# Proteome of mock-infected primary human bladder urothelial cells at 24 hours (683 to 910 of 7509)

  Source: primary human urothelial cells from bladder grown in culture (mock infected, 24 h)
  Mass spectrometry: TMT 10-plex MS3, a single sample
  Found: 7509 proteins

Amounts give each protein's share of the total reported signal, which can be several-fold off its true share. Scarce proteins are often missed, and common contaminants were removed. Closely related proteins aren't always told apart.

| gene | description | abundance (%) |
| --- | --- | --- |
| GSS | Glutathione synthetase | 0.031 |
| SCEL | Sciellin | 0.031 |
| DNAJC3 | DnaJ homolog subfamily C member 3 | 0.031 |
| NANS | N-acetylneuraminate-9-phosphate synthase | 0.031 |
| PDS5A | Sister chromatid cohesion protein PDS5 homolog A | 0.031 |
| MAP2K2 | Dual specificity mitogen-activated protein kinase kinase 2 | 0.031 |
| PRPF3 | U4/U6 small nuclear ribonucleoprotein Prp3 | 0.031 |
| SARG | Specifically androgen-regulated gene protein | 0.031 |
| ATP6V1A | V-type proton ATPase catalytic subunit A | 0.031 |
| DNAJA2 | DnaJ homolog subfamily A member 2 | 0.031 |
| CLASP2 | CLIP-associating protein 2 | 0.031 |
| UMPS | Uridine 5'-monophosphate synthase | 0.031 |
| RECQL | ATP-dependent DNA helicase Q1 | 0.031 |
| MARCKS | Myristoylated alanine-rich C-kinase substrate | 0.031 |
| EIF3G | Eukaryotic translation initiation factor 3 subunit G | 0.031 |
| RBM39 | RNA-binding protein 39 | 0.03 |
| RPL6 | Large ribosomal subunit protein eL6 | 0.03 |
| SRP68 | Signal recognition particle subunit SRP68 | 0.03 |
| SERPINB2 | Plasminogen activator inhibitor 2 | 0.03 |
| MTOR | Serine/threonine-protein kinase mTOR | 0.03 |
| RTRAF | RNA transcription, translation and transport factor protein | 0.03 |
| NCKAP1 | Nck-associated protein 1 | 0.03 |
| ETFA | Electron transfer flavoprotein subunit alpha, mitochondrial | 0.03 |
| NCAPD2 | Condensin complex subunit 1 | 0.03 |
| HSDL2 | Hydroxysteroid dehydrogenase-like protein 2 | 0.03 |
| CSTF3 | Cleavage stimulation factor subunit 3 | 0.03 |
| RPL23 | Large ribosomal subunit protein uL14 | 0.03 |
| ATP5PD | ATP synthase peripheral stalk subunit d, mitochondrial | 0.03 |
| STRAP | Serine-threonine kinase receptor-associated protein | 0.03 |
| EHD4 | EH domain-containing protein 4 | 0.03 |
| MYO1D | Unconventional myosin-Id | 0.03 |
| MISP | Mitotic interactor and substrate of PLK1 | 0.03 |
| C6orf132 | Uncharacterized protein C6orf132 | 0.03 |
| RAB3GAP1 | Rab3 GTPase-activating protein catalytic subunit | 0.03 |
| DNAJC13 | DnaJ homolog subfamily C member 13 | 0.03 |
| ARPC1A | Actin-related protein 2/3 complex subunit 1A | 0.03 |
| RABGAP1 | Rab GTPase-activating protein 1 | 0.03 |
| MTR | Methionine synthase | 0.03 |
| ABCF2 | ATP-binding cassette sub-family F member 2 | 0.03 |
| BOD1L1 | Biorientation of chromosomes in cell division protein 1-like 1 | 0.03 |
| SEPTIN7 | Septin-7 | 0.03 |
| USO1 | General vesicular transport factor p115 | 0.03 |
| GLUD1 | Glutamate dehydrogenase 1, mitochondrial | 0.03 |
| MCTS1 | Malignant T-cell-amplified sequence 1 | 0.03 |
| UBAP2L | Ubiquitin-associated protein 2-like | 0.03 |
| SEC23IP | SEC23-interacting protein | 0.029 |
| UPF2 | Regulator of nonsense transcripts 2 | 0.029 |
| ANKRD17 | Ankyrin repeat domain-containing protein 17 | 0.029 |
| DDX24 | ATP-dependent RNA helicase DDX24 | 0.029 |
| VDAC2 | Non-selective voltage-gated ion channel VDAC2 | 0.029 |
| FUBP1 | Far upstream element-binding protein 1 | 0.029 |
| MTDH | Protein LYRIC | 0.029 |
| SNRNP70 | U1 small nuclear ribonucleoprotein 70 kDa | 0.029 |
| BAZ1B | Tyrosine-protein kinase BAZ1B | 0.029 |
| PRPF19 | Pre-mRNA-processing factor 19 | 0.029 |
| PFKL | ATP-dependent 6-phosphofructokinase, liver type | 0.029 |
| RPL19 | Large ribosomal subunit protein eL19 | 0.029 |
| RANGAP1 | Ran GTPase-activating protein 1 | 0.029 |
| MOV10 | Helicase MOV-10 | 0.029 |
| UAP1 | UDP-N-acetylhexosamine pyrophosphorylase | 0.029 |
| ACADVL | Very long-chain specific acyl-CoA dehydrogenase, mitochondrial | 0.029 |
| NIBAN1 | Protein Niban 1 | 0.029 |
| TPP2 | Tripeptidyl-peptidase 2 | 0.029 |
| SWAP70 | Switch-associated protein 70 | 0.029 |
| WARS1 | Tryptophan--tRNA ligase, cytoplasmic | 0.029 |
| SMARCA5 | SWI/SNF-related matrix-associated actin-dependent regulator of chromatin subfamily A member 5 | 0.029 |
| SEC23B | Protein transport protein Sec23B | 0.029 |
| IPO7 | Importin-7 | 0.029 |
| STAT6 | Signal transducer and activator of transcription 6 | 0.029 |
| XDH | Xanthine dehydrogenase/oxidase | 0.029 |
| KIAA1217 | Sickle tail protein homolog | 0.029 |
| PTPN11 | Tyrosine-protein phosphatase non-receptor type 11 | 0.029 |
| MANF | Mesencephalic astrocyte-derived neurotrophic factor | 0.029 |
| ZNF185 | Zinc finger protein 185 | 0.029 |
| TRAP1 | Heat shock protein 75 kDa, mitochondrial | 0.029 |
| CCN1 | CCN family member 1 | 0.029 |
| STOML2 | Stomatin-like protein 2, mitochondrial | 0.029 |
| PBRM1 | Protein polybromo-1 | 0.029 |
| ERP44 | Endoplasmic reticulum resident protein 44 | 0.029 |
| PSPC1 | Paraspeckle component 1 | 0.029 |
| ZNF638 | Zinc finger protein 638 | 0.029 |
| MTHFD1L | Monofunctional C1-tetrahydrofolate synthase, mitochondrial | 0.029 |
| PDIA6 | Protein disulfide-isomerase A6 | 0.029 |
| EIF4A3 | Eukaryotic initiation factor 4A-III | 0.029 |
| DIS3 | Exosome complex exonuclease RRP44 | 0.029 |
| ANKHD1 | Ankyrin repeat and KH domain-containing protein 1 | 0.028 |
| PARK7 | Parkinson disease protein 7 | 0.028 |
| NUDT5 | ADP-sugar pyrophosphatase | 0.028 |
| PPP1R13L | RelA-associated inhibitor | 0.028 |
| SMARCC2 | SWI/SNF complex subunit SMARCC2 | 0.028 |
| CUL1 | Cullin-1 | 0.028 |
| SMARCA4 | Transcription activator BRG1 | 0.028 |
| AKAP13 | A-kinase anchor protein 13 | 0.028 |
| CEP170B | Centrosomal protein of 170 kDa protein B | 0.028 |
| ELP1 | Elongator complex protein 1 | 0.028 |
| MCM3 | DNA replication licensing factor MCM3 | 0.028 |
| POLR2B | DNA-directed RNA polymerase II subunit RPB2 | 0.028 |
| PXN | Paxillin | 0.028 |
| SMARCA1 | SWI/SNF-related matrix-associated actin-dependent regulator of chromatin subfamily A member 1 | 0.028 |
| YTHDC1 | YTH domain-containing protein 1 | 0.028 |
| MTAP | S-methyl-5'-thioadenosine phosphorylase | 0.028 |
| P4HA1 | Prolyl 4-hydroxylase subunit alpha-1 | 0.028 |
| LAMC1 | Laminin subunit gamma-1 | 0.028 |
| STAU1 | Double-stranded RNA-binding protein Staufen homolog 1 | 0.028 |
| ARHGAP35 | Rho GTPase-activating protein 35 | 0.028 |
| BUB3 | Mitotic checkpoint protein BUB3 | 0.028 |
| LRRC59 | Leucine-rich repeat-containing protein 59 | 0.028 |
| RACK1 | Small ribosomal subunit protein RACK1 | 0.028 |
| NAA10 | N-alpha-acetyltransferase 10 | 0.028 |
| FH | Fumarate hydratase, mitochondrial | 0.028 |
| MAT2A | S-adenosylmethionine synthase isoform type-2 | 0.028 |
| SF3A1 | Splicing factor 3A subunit 1 | 0.028 |
| CUL4B | Cullin-4B | 0.028 |
| LAP3 | Cytosol aminopeptidase | 0.028 |
| EHBP1 | EH domain-binding protein 1 | 0.028 |
| RPL23A | Large ribosomal subunit protein uL23 | 0.028 |
| RPS16 | Small ribosomal subunit protein uS9 | 0.028 |
| PFAS | Phosphoribosylformylglycinamidine synthase | 0.028 |
| REPS1 | RalBP1-associated Eps domain-containing protein 1 | 0.027 |
| GTPBP4 | GTP-binding protein 4 | 0.027 |
| CDC37 | Hsp90 co-chaperone Cdc37 | 0.027 |
| TMEM214 | Transmembrane protein 214 | 0.027 |
| IARS2 | Isoleucine--tRNA ligase, mitochondrial | 0.027 |
| PMPCA | Mitochondrial-processing peptidase subunit alpha | 0.027 |
| POLR3A | DNA-directed RNA polymerase III subunit RPC1 | 0.027 |
| RUVBL1 | RuvB-like 1 | 0.027 |
| PHB2 | Prohibitin-2 | 0.027 |
| INF2 | Inverted formin-2 | 0.027 |
| ADH5 | Alcohol dehydrogenase class-3 | 0.027 |
| TAF15 | TATA-binding protein-associated factor 2N | 0.027 |
| UTRN | Utrophin | 0.027 |
| TMF1 | TATA element modulatory factor | 0.027 |
| ARHGEF12 | Rho guanine nucleotide exchange factor 12 | 0.027 |
| CACYBP | Calcyclin-binding protein | 0.027 |
| RAB3GAP2 | Rab3 GTPase-activating protein non-catalytic subunit | 0.027 |
| IRF6 | Interferon regulatory factor 6 | 0.027 |
| TRIM16 | Tripartite motif-containing protein 16 | 0.027 |
| PKP2 | Plakophilin-2 | 0.027 |
| EFL1 | Elongation factor-like GTPase 1 | 0.027 |
| AIMP1 | Aminoacyl tRNA synthase complex-interacting multifunctional protein 1 | 0.027 |
| PLCB3 | 1-phosphatidylinositol 4,5-bisphosphate phosphodiesterase beta-3 | 0.027 |
| YLPM1 | YLP motif-containing protein 1 | 0.027 |
| CSTB | Cystatin-B | 0.027 |
| COPS2 | COP9 signalosome complex subunit 2 | 0.027 |
| SEC16A | Protein transport protein Sec16A | 0.027 |
| DYNC1LI2 | Cytoplasmic dynein 1 light intermediate chain 2 | 0.027 |
| SMARCC1 | SWI/SNF complex subunit SMARCC1 | 0.027 |
| S100A10 | Protein S100-A10 | 0.027 |
| ALDH4A1 | Delta-1-pyrroline-5-carboxylate dehydrogenase, mitochondrial | 0.027 |
| CPNE1 | Copine-1 | 0.027 |
| HNRNPF | Heterogeneous nuclear ribonucleoprotein F | 0.027 |
| KIAA1671 | Uncharacterized protein KIAA1671 | 0.027 |
| LMNB1 | Lamin-B1 | 0.027 |
| CTSH | Pro-cathepsin H | 0.027 |
| LUC7L2 | Putative RNA-binding protein Luc7-like 2 | 0.027 |
| SNX1 | Sorting nexin-1 | 0.027 |
| ALDH9A1 | 4-trimethylaminobutyraldehyde dehydrogenase | 0.027 |
| MAOA | Amine oxidase [flavin-containing] A | 0.027 |
| PITPNB | Phosphatidylinositol transfer protein beta isoform | 0.027 |
| PLIN3 | Perilipin-3 | 0.027 |
| NBAS | NBAS subunit of NRZ tethering complex | 0.027 |
| UQCRC1 | Cytochrome b-c1 complex subunit 1, mitochondrial | 0.027 |
| SGPL1 | Sphingosine-1-phosphate lyase 1 | 0.027 |
| DSG3 | Desmoglein-3 | 0.027 |
| RPL37A | Large ribosomal subunit protein eL43 | 0.027 |
| PTMA | Prothymosin alpha | 0.027 |
| UFL1 | E3 UFM1-protein ligase 1 | 0.027 |
| NFXL1 | NF-X1-type zinc finger protein NFXL1 | 0.027 |
| PPFIBP1 | Liprin-beta-1 | 0.027 |
| COTL1 | Coactosin-like protein | 0.027 |
| DDX27 | Probable ATP-dependent RNA helicase DDX27 | 0.026 |
| RPAP3 | RNA polymerase II-associated protein 3 | 0.026 |
| GPD2 | Glycerol-3-phosphate dehydrogenase, mitochondrial | 0.026 |
| PNP | Purine nucleoside phosphorylase | 0.026 |
| ME2 | NAD-dependent malic enzyme, mitochondrial | 0.026 |
| NUP93 | Nuclear pore complex protein Nup93 | 0.026 |
| VWA8 | von Willebrand factor A domain-containing protein 8 | 0.026 |
| ACTR3 | Actin-related protein 3 | 0.026 |
| ERH | Enhancer of rudimentary homolog | 0.026 |
| ARHGAP5 | Rho GTPase-activating protein 5 | 0.026 |
| ADNP | Activity-dependent neuroprotector homeobox protein | 0.026 |
| CDC42BPB | Serine/threonine-protein kinase MRCK beta | 0.026 |
| ME1 | NADP-dependent malic enzyme | 0.026 |
| ATP6V1B2 | V-type proton ATPase subunit B, brain isoform | 0.026 |
| PSMA4 | Proteasome subunit alpha type-4 | 0.026 |
| DPP9 | Dipeptidyl peptidase 9 | 0.026 |
| PTPN13 | Tyrosine-protein phosphatase non-receptor type 13 | 0.026 |
| ADK | Adenosine kinase | 0.026 |
| HGS | Hepatocyte growth factor-regulated tyrosine kinase substrate | 0.026 |
| PPP4R1 | Serine/threonine-protein phosphatase 4 regulatory subunit 1 | 0.026 |
| ENAH | Protein enabled homolog | 0.026 |
| SART3 | Spliceosome associated factor 3, U4/U6 recycling protein | 0.026 |
| ATP5PO | ATP synthase peripheral stalk subunit OSCP, mitochondrial | 0.026 |
| PARP14 | Protein mono-ADP-ribosyltransferase PARP14 | 0.026 |
| PAK2 | Serine/threonine-protein kinase PAK 2 | 0.026 |
| STAT3 | Signal transducer and activator of transcription 3 | 0.026 |
| HK2 | Hexokinase-2 | 0.026 |
| ACSL1 | Long-chain-fatty-acid--CoA ligase 1 | 0.026 |
| GBE1 | 1,4-alpha-glucan-branching enzyme | 0.026 |
| BIRC6 | Dual E2 ubiquitin-conjugating enzyme/E3 ubiquitin-protein ligase BIRC6 | 0.026 |
| WDR3 | WD repeat-containing protein 3 | 0.026 |
| AFG2A | ATPase family gene 2 protein homolog A | 0.026 |
| MCM6 | DNA replication licensing factor MCM6 | 0.026 |
| LAMB1 | Laminin subunit beta-1 | 0.026 |
| CHMP4B | Charged multivesicular body protein 4b | 0.026 |
| MYO9B | Unconventional myosin-IXb | 0.026 |
| VBP1 | Prefoldin subunit 3 | 0.026 |
| CCAR1 | Cell division cycle and apoptosis regulator protein 1 | 0.025 |
| SEC63 | Translocation protein SEC63 homolog | 0.025 |
| DDX18 | ATP-dependent RNA helicase DDX18 | 0.025 |
| ZC3H14 | Zinc finger CCCH domain-containing protein 14 | 0.025 |
| EXOC1 | Exocyst complex component 1 | 0.025 |
| EPS15 | Epidermal growth factor receptor substrate 15 | 0.025 |
| PRXL2A | Peroxiredoxin-like 2A | 0.025 |
| TTLL12 | Tubulin--tyrosine ligase-like protein 12 | 0.025 |
| ARID1A | AT-rich interactive domain-containing protein 1A | 0.025 |
| POR | NADPH--cytochrome P450 reductase | 0.025 |
| RPA1 | Replication protein A 70 kDa DNA-binding subunit | 0.025 |
| SEC24D | Protein transport protein Sec24D | 0.025 |
| KLC2 | Kinesin light chain 2 | 0.025 |
| SLC25A24 | Mitochondrial adenyl nucleotide antiporter SLC25A24 | 0.025 |
| TRIO | Triple functional domain protein | 0.025 |
| GOT1 | Aspartate aminotransferase, cytoplasmic | 0.025 |
| PC | Pyruvate carboxylase, mitochondrial | 0.025 |
| ZMYND8 | MYND-type zinc finger-containing chromatin reader ZMYND8 | 0.025 |
| PTK2 | Focal adhesion kinase 1 | 0.025 |
| BZW2 | eIF5-mimic protein 1 | 0.025 |
| LAMA5 | Laminin subunit alpha-5 | 0.025 |